## YWHAB – 14-3-3 protein beta/alpha in Homo sapiens (entries 1 to 283 of 1418)

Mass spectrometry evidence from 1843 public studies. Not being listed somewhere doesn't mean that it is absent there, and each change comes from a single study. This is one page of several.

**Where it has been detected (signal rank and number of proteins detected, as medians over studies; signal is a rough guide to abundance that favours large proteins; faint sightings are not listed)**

• HSC-6 cells: rank 8 of 3200 (1 study)
• lymphoma cell lines: rank 16 of 9100 (1 study)
• SCC-25 cells: rank 10 of 3300 (1 study)
• AGS cells: rank 18 of 5300 (3 studies, 17 to 19)
• SW1463 cells: rank 24 of 8600 (1 study)
• IMR-90 cells: rank 23 of 7500 (1 study)
• pheochromocytoma cells: rank 20 of 3600 (1 study)
• mobilized peripheral blood CD34+ cells: rank 36 of 8300 (1 study)
• gastric tumor tissue immune cells: rank 18 of 1600 (1 study)
• leukemic stem/progenitor cells: rank 40 of 7800 (1 study)
• gastric tumor tissue: rank 18 of 1500 (1 study)
• bone marrow: rank 30 of 3800 (2 studies, 17 to 43)
• cholangiocytes: rank 43 of 7500 (1 study)
• QH cells: rank 30 of 3500 (1 study)
• trophectoderm-like cells: rank 47 of 8600 (1 study)
• B cells: rank 29 of 2900 (3 studies, 21 to 630)
• H1299 cells: rank 49 of 7300 (3 studies, 47 to 820)
• LX-2 cells: rank 50 of 7300 (2 studies, 44 to 57)
• EA.hy926 cells: rank 54 of 7900 (2 studies, 51 to 57)
• BLM cells: rank 58 of 7700 (1 study)
• MFM223 and MDA-MB-231 cells: rank 55 of 6900 (1 study)
• HGEK-16 gingival keratinocytes (Homo sapiens with Aggregatibacter actinomycetemcomitans): rank 39 of 3300 (1 study)
• KCNR cells: rank 64 of 8700 (1 study)
• hippocampal graft (Homo sapiens with Mus musculus): rank 60 of 7600 (1 study)
• AC16 cells: rank 56 of 6500 (2 studies, 23 to 89)
• A431 cells: rank 55 of 6200 (4 studies, 26 to 94)
• iPSC-derived midbrain dopaminergic neurons: rank 58 of 6800 (2 studies, 45 to 72)
• MAST109 cells: rank 67 of 8700 (1 study)
• HGEK-16 gingival keratinocytes (Homo sapiens with Aggregatibacter aphrophilus with Aggregatibacter actinomycetemcomitans): rank 43 of 3300 (1 study)
• HGEK-16 gingival keratinocytes (Homo sapiens with Aggregatibacter aphrophilus): rank 43 of 3300 (1 study)
• memory T cells: rank 56 of 5500 (1 study)
• pluripotent stem cells: rank 57 of 5600 (1 study)
• Mast97 cells: rank 74 of 8700 (1 study)
• head and neck squamous cell carcinoma tumor: rank 76 of 9200 (1 study)
• HMEC-1 cells: rank 46 of 3300 (1 study)
• hCMEC/D3 cells: rank 60 of 5500 (2 studies, 50 to 69)
• SEM cells: rank 77 of 8100 (1 study)
• induced regulatory T cells: rank 51 of 3500 (1 study)
• EBC-1 cells: rank 61 of 5000 (2 studies, 55 to 67)
• astrocytes: rank 55 of 4000 (3 studies, 37 to 1300)
• HCC1937 cells: rank 56 of 4100 (1 study)
• Huh7 cells (Homo sapiens with Zika virus): rank 38 of 1800 (1 study)
• BJ fibroblasts: rank 46 of 2500 (1 study)
• HGEK-16 gingival keratinocytes: rank 52 of 3100 (1 study)
• naive T cells: rank 69 of 5400 (1 study)
• thymus: rank 53 of 3100 (1 study)
• gastric tumor stroma: rank 38 of 1500 (1 study)
• dorsolateral prefrontal cortex: rank 52 of 2800 (1 study)
• temporal cortex: rank 68 of 4800 (2 studies, 63 to 73)
• 451Lu cells: rank 62 of 4000 (1 study)
• Huh7 cells (Homo sapiens with Poliovirus): rank 44 of 1800 (1 study)
• H1975 cells: rank 58 of 3000 (1 study)
• ERα-CALUX cells: rank 73 of 4700 (1 study)
• SK-MEL-147 cells: rank 95 of 8000 (1 study)
• naive B cells: rank 62 of 3300 (2 studies, 34 to 89)
• SK-MEL-2 cells: rank 87 of 6600 (1 study)
• Flp-In 293 cells: rank 95 of 7700 (1 study)
• dentate gyrus: rank 76 of 4900 (1 study)
• intestinal epithelial cell monolayers: rank 82 of 5500 (1 study)
• HEK293A cells: rank 75 of 4400 (1 study)
• intrahepatic cholangiocarcinoma cell lines: rank 59 of 2700 (1 study)
• liver metastasis: rank 96 of 7000 (1 study)
• iPSC-derived microglia: rank 80 of 4800 (4 studies, 43 to 600)
• T cells: rank 71 of 3700 (7 studies, 25 to 310)
• jejunal mucosa: rank 95 of 6400 (1 study)
• brain microvascular endothelial cells: rank 84 of 4900 (5 studies, 58 to 300)
• HMy2.C1R cells: rank 110 of 7700 (1 study)
• brainstem: rank 77 of 4000 (1 study)
• Flp-In T-REx 293 cells: rank 110 of 8300 (1 study)
• H1688 cells: rank 58 of 2200 (1 study)
• patient-derived tumoroids: rank 100 of 6600 (1 study)
• lung microvascular endothelial cells: rank 86 of 4600 (1 study)
• pancreatic ductal adenocarcinoma xenograft (Homo sapiens with Mus musculus): rank 68 of 2800 (1 study)
• OVCAR-8 cells: rank 100 of 6000 (3 studies, 88 to 370)
• olfactory bulb: rank 71 of 3000 (2 studies, 69 to 73)
• NT2 cells: rank 100 of 6100 (2 studies, 35 to 170)
• bone marrow mesenchymal progenitor cells: rank 77 of 3500 (1 study)
• HPAF-II cells: rank 70 of 2700 (3 studies, 38 to 110)
• parietal cortex: rank 82 of 3700 (1 study)
• epidermis of skin equivalent: rank 83 of 3700 (1 study)
• AsPC-1 cells: rank 87 of 4000 (3 studies, 81 to 290)
• OE33 cells: rank 94 of 4600 (2 studies, 27 to 160)
• CD3+ T cells: rank 78 of 3100 (1 study)
• SNU-387 cells: rank 110 of 6300 (2 studies, 29 to 190)
• CD4+ T cells: rank 73 of 2700 (5 studies, 17 to 1100)
• medulla oblongata: rank 76 of 2900 (1 study)
• conventional CD4+ T cells: rank 77 of 3000 (1 study)
• endometrium: rank 90 of 4000 (1 study)
• CD4+ CAR-T cells: rank 100 of 5100 (1 study)
• KM12SM cells: rank 120 of 6700 (1 study)
• 143B cells: rank 98 of 4500 (1 study)
• HEK293 Flp-In cells: rank 130 of 8400 (1 study)
• epithelial cells: rank 79 of 2900 (1 study)
• OPM-2 cells: rank 130 of 8100 (1 study)
• monocytes: rank 80 of 2900 (4 studies, 37 to 170)
• HEK293T cells (Homo sapiens with Severe acute respiratory syndrome coronavirus 2): rank 110 of 5200 (1 study)
• umbilical cord blood: rank 71 of 2200 (1 study)
• KM12C cells: rank 120 of 6800 (1 study)
• AML cells: rank 120 of 5800 (4 studies, 70 to 910)
• pancreatic cancer cell lines: rank 91 of 3500 (1 study)
• Huh7 cells (Homo sapiens with Dengue virus): rank 66 of 1800 (1 study)
• hTERT RPE-1 cells: rank 130 of 7100 (3 studies, 98 to 580)
• BT-474 cells: rank 120 of 5800 (4 studies, 7 to 510)
• SH-SY5Y cells: rank 130 of 7100 (16 studies, middle half 74 to 350)
• regulatory T cells: rank 88 of 3100 (1 study)
• NBL-S cells: rank 99 of 3900 (1 study)
• jejunal enteroids: rank 130 of 6700 (1 study)
• A1847 cells: rank 110 of 4400 (1 study)
• dermal lymphatic endothelial cells: rank 110 of 4600 (1 study)
• neutrophils: rank 86 of 2900 (5 studies, 66 to 310)
• chronic lymphocytic leukemia cells: rank 99 of 3800 (3 studies, 50 to 200)
• jejunal enterocytes: rank 130 of 6200 (1 study)
• SK-MEL-239 cells: rank 110 of 4700 (1 study)
• OCI-AML3 cells: rank 110 of 4300 (3 studies, 66 to 270)
• A549-ACE2 cells (Homo sapiens with Severe acute respiratory syndrome-related coronavirus): rank 120 of 5700 (1 study)
• VCaP cells: rank 130 of 6300 (2 studies, 110 to 150)
• ileum: rank 98 of 3500 (1 study)
• circulating osteoprogenitor cells: rank 88 of 2900 (1 study)
• HPDE cells: rank 83 of 2500 (1 study)
• SQ20B cells: rank 95 of 3200 (1 study)
• SK-BR-3 cells: rank 130 of 5600 (3 studies, 46 to 1600)
• Merkel cell carcinoma xenograft tumor (Homo sapiens with Mus musculus): rank 180 of 11000 (1 study)
• alveolar type 2 epithelial cells: rank 87 of 2600 (1 study)
• T24 cells: rank 110 of 4400 (4 studies, 18 to 400)
• neural stem cell spheroids: rank 89 of 2600 (1 study)
• PANC-1 cells: rank 110 of 3800 (10 studies, middle half 68 to 200)
• CuFi-5 cells: rank 100 of 3700 (1 study)
• hTERT-BJ-5ta fibroblasts: rank 84 of 2300 (1 study)
• PNT1A cells: rank 130 of 5300 (1 study)
• LS1034 cells: rank 160 of 7900 (1 study)
• MV4-11 cells: rank 140 of 6300 (6 studies, 16 to 710)
• Huh7 xenograft tumor (Homo sapiens with Mus musculus): rank 120 of 4400 (1 study)
• A375 cells: rank 140 of 5600 (16 studies, middle half 96 to 260)
• Hs 766T cells: rank 89 of 2400 (2 studies, 71 to 110)
• MD55A3 cells: rank 160 of 7700 (1 study)
• neural retina: rank 53 of 810 (1 study)
• OCI-AML2 cells: rank 140 of 5200 (2 studies, 65 to 200)
• ReN-derived astrocytes: rank 90 of 2300 (1 study)
• CD8+ T cells: rank 86 of 2100 (5 studies, 23 to 110)
• RCC4 cells: rank 150 of 6300 (1 study)
• OVCAR-3 cells: rank 160 of 7300 (3 studies, 18 to 1000)
• mature monocyte-derived dendritic cells (Homo sapiens with human herpesvirus 1): rank 120 of 3800 (1 study)
• induced neurons: rank 150 of 5900 (5 studies, 43 to 440)
• patient-derived glioblastoma cells: rank 120 of 4100 (1 study)
• ovarian tumor: rank 160 of 7300 (3 studies, 160 to 200)
• Ewing sarcoma cells: rank 160 of 7300 (1 study)
• testicular peritubular cells: rank 97 of 2600 (2 studies, 91 to 100)
• Caco-2 cells: rank 130 of 4500 (7 studies, 16 to 500)
• colon goblet cells: rank 160 of 6800 (1 study)
• OECM-1 cells: rank 160 of 6700 (1 study)
• H1944 cells: rank 100 of 2700 (1 study)
• blood neutrophils: rank 120 of 3500 (10 studies, middle half 61 to 220)
• A375R cells: rank 150 of 5600 (1 study)
• umbilical vein endothelial cells: rank 130 of 4100 (6 studies, 25 to 350)
• A2780 cells: rank 150 of 6100 (4 studies, 27 to 510)
• JSQ-3 cells: rank 110 of 3300 (1 study)
• mammary epithelial and breast cancer cell lines: rank 130 of 4300 (1 study)
• SKOV3-IP1 cells: rank 160 of 6300 (1 study)
• HMC3 cells: rank 180 of 8100 (2 studies, 130 to 230)
• MNT-1 cells: rank 150 of 5800 (2 studies, 86 to 220)
• olfactory mucosa: rank 120 of 3300 (1 study)
• SaOS-2 cells: rank 150 of 5400 (2 studies, 130 to 170)
• HFE cells: rank 84 of 1700 (1 study)
• H4 neuroglioma cells: rank 120 of 3500 (1 study)
• mature monocyte-derived dendritic cells (Homo sapiens with human herpesvirus 2): rank 130 of 3800 (1 study)
• epidermis: rank 90 of 1900 (3 studies, 26 to 360)
• HK-2 cells: rank 140 of 4600 (2 studies, 60 to 220)
• dental pulp stem cells: rank 140 of 4400 (1 study)
• activated CD4+ T cells: rank 120 of 3400 (1 study)
• vertebra: rank 160 of 5700 (1 study)
• neural stem cells: rank 190 of 8400 (2 studies, 130 to 260)
• SCC61 cells: rank 120 of 3300 (1 study)
• LPS141 cells: rank 170 of 6600 (1 study)
• placenta barrier model: rank 180 of 7000 (1 study)
• enteroids: rank 170 of 6300 (1 study)
• colorectal tumor: rank 140 of 4000 (5 studies, 15 to 270)
• NLF cells: rank 130 of 3600 (1 study)
• monocyte-derived dendritic cells: rank 99 of 2100 (1 study)
• myotubes: rank 110 of 2500 (3 studies, 99 to 580)
• H441 cells: rank 190 of 7600 (3 studies, 110 to 1100)
• blastocyst: rank 160 of 5800 (1 study)
• tumor interstitial fluid: rank 81 of 1400 (2 studies, 70 to 92)
• MRC-5 cells: rank 130 of 3500 (3 studies, 110 to 230)
• BEAS-2B cells: rank 110 of 2500 (3 studies, 100 to 160)
• 3D intestinal model (Homo sapiens with Entamoeba histolytica): rank 78 of 1200 (1 study)
• HUVEC-CS cells: rank 170 of 5900 (1 study)
• microglia: rank 190 of 7200 (1 study)
• GAMG cells: rank 190 of 7000 (2 studies, 120 to 260)
• HEL cells: rank 160 of 5500 (1 study)
• middle temporal gyrus: rank 130 of 3200 (1 study)
• OE19 cells: rank 130 of 3200 (1 study)
• colorectal cancer organoids: rank 150 of 4600 (4 studies, 83 to 760)
• A549 cells (Homo sapiens with Influenza B virus): rank 160 of 5300 (1 study)
• monocyte-derived macrophages: rank 140 of 3900 (10 studies, middle half 110 to 200)
• white blood cells: rank 100 of 2100 (2 studies, 53 to 160)
• dermal interstitial fluid: rank 82 of 1300 (1 study)
• gingival crevicular fluid (Homo sapiens with microbial community): rank 110 of 2500 (1 study)
• LP-1 cells: rank 210 of 8100 (1 study)
• N/TERT keratinocytes: rank 160 of 4700 (1 study)
• cultured cancer cells: rank 210 of 8300 (1 study)
• OMM2.5 cells: rank 130 of 3400 (1 study)
• tumor-associated macrophages: rank 160 of 4700 (2 studies, 130 to 180)
• granulosa cells: rank 150 of 4000 (4 studies, 120 to 220)
• endothelial colony forming cells: rank 210 of 8300 (1 study)
• PANC-1 and stellate cell co-culture: rank 110 of 2200 (1 study)
• 3D intestinal model: rank 77 of 1100 (1 study)
• monocytes (Homo sapiens with Zika virus): rank 130 of 2800 (1 study)
• adipose-derived stem cells: rank 130 of 3100 (1 study)
• mature monocyte-derived dendritic cells: rank 150 of 3800 (1 study)
• MOLM-13 cells: rank 160 of 4800 (4 studies, 38 to 370)
• pancreatic ductal adenocarcinoma cells: rank 90 of 1400 (1 study)
• anus: rank 120 of 2600 (1 study)
• SW480 cells: rank 190 of 6500 (9 studies, middle half 110 to 210)
• LGG275 astrocytoma cells: rank 170 of 5300 (1 study)
• monocyte-derived mature dendritic cells (Homo sapiens with Human alphaherpesvirus 1): rank 150 of 3900 (1 study)
• glioma stem cells: rank 200 of 7000 (3 studies, 160 to 210)
• RPMI-8226 cells: rank 170 of 4900 (3 studies, 96 to 870)
• SW620 cells: rank 170 of 5000 (6 studies, 77 to 570)
• PL-21 cells: rank 190 of 5700 (1 study)
• HepAD38 cells: rank 160 of 4400 (1 study)
• MM.1S cells: rank 180 of 5600 (8 studies, middle half 140 to 550)
• MIA PaCa-2 cells: rank 180 of 5100 (13 studies, middle half 140 to 370)
• frontal lobe: rank 130 of 3000 (1 study)
• MEG-01 cells: rank 210 of 7300 (2 studies, 64 to 360)
• monocyte-derived mature dendritic cells (Homo sapiens with Human alphaherpesvirus 2): rank 150 of 3900 (1 study)
• skin mast cells: rank 130 of 2900 (1 study)
• NCI-H2030 cells: rank 190 of 5600 (2 studies, 74 to 300)
• EGI-1 cells: rank 190 of 5800 (1 study)
• NCI-H660 cells: rank 250 of 9500 (1 study)
• brain: rank 160 of 3800 (7 studies, 4 to 210)
• dermal fibroblasts: rank 180 of 5000 (9 studies, middle half 140 to 310)
• gingival fibroblasts (Homo sapiens with Human alphaherpesvirus 1): rank 180 of 5200 (1 study)
• sensorimotor cortex: rank 140 of 3200 (1 study)
• peripheral blood mononuclear cells: rank 200 of 5900 (5 studies, 39 to 2000)
• KG-1a cells: rank 200 of 6000 (1 study)
• JHOC-5 cells: rank 210 of 6900 (2 studies, 140 to 280)
• pancreatic stellate cells: rank 130 of 2600 (2 studies, 97 to 170)
• iPSC-derived neurons: rank 210 of 6800 (6 studies, 11 to 620)
• tonsil: rank 160 of 3600 (2 studies, 150 to 160)
• ascending colon: rank 120 of 2300 (1 study)
• SiHa cells: rank 98 of 1400 (1 study)
• T47D cells: rank 170 of 4300 (8 studies, middle half 120 to 670)
• stratum corneum: rank 150 of 3500 (1 study)
• Jurkat cells: rank 200 of 5600 (19 studies, middle half 130 to 310)
• 2-cell embryo: rank 200 of 6100 (1 study)
• NCI-H1650 cells: rank 150 of 3300 (1 study)
• germinal vesicle oocytes: rank 200 of 6000 (1 study)
• U251 cells: rank 190 of 5400 (3 studies, 190 to 310)
• A549-ACE2 cells (Homo sapiens with Severe acute respiratory syndrome coronavirus 2): rank 200 of 5700 (3 studies, 140 to 990)
• Mono-Mac-6 cells: rank 200 of 6000 (1 study)
• kidney tubular epithelial cells: rank 250 of 9200 (1 study)
• MKN cells: rank 120 of 2200 (1 study)
• transplanted colon organoids: rank 180 of 4700 (1 study)
• SUIT-2 cells: rank 130 of 2300 (2 studies, 95 to 160)
• H460 cells: rank 180 of 4800 (2 studies, 87 to 280)
• HCC38 cells: rank 82 of 960 (1 study)
• limbal epithelial stem cells: rank 170 of 4100 (1 study)
• SW480 and SW620 cells: rank 160 of 3700 (1 study)
• iPSC-derived macrophages: rank 180 of 4500 (4 studies, 60 to 220)
• NB4 cells: rank 190 of 4900 (2 studies, 180 to 190)
• PC-3 cells: rank 200 of 5800 (10 studies, middle half 92 to 330)
• SiHa cells (Homo sapiens with Human papillomavirus type 16): rank 170 of 3900 (1 study)
• lung airway cells: rank 100 of 1500 (1 study)
• neuroepithelial stem cells: rank 160 of 3200 (1 study)
• MelJuSo cells: rank 200 of 5000 (2 studies, 160 to 230)
• T-REx-293 cells: rank 230 of 7100 (2 studies, 180 to 290)
• KGN cells: rank 180 of 4100 (3 studies, 100 to 240)
• EOL-1 cells: rank 210 of 5900 (1 study)
• H292 cells: rank 110 of 1700 (1 study)
• BxPC-3 cells: rank 150 of 2800 (4 studies, 54 to 240)
• glioblastoma: rank 160 of 3400 (8 studies, middle half 130 to 490)
• CFPAC-1 cells: rank 130 of 2200 (2 studies, 100 to 160)
• BeWo b30 cells: rank 180 of 4000 (1 study)
• PL45 cells: rank 140 of 2500 (1 study)
• KURAMOCHI cells: rank 200 of 5100 (1 study)
• PLB-985 cells: rank 220 of 5900 (1 study)
• hepatic progenitor cells: rank 160 of 3400 (1 study)
• exocrine pancreas: rank 220 of 5800 (2 studies, 190 to 240)
• placenta: rank 110 of 1600 (3 studies, 100 to 340)
• OCI-AML5 cells: rank 220 of 5900 (1 study)
• SNU-475 cells: rank 91 of 1000 (1 study)
• THP-1 macrophages: rank 160 of 3200 (11 studies, middle half 110 to 220)
• podocytes: rank 150 of 2700 (2 studies, 93 to 200)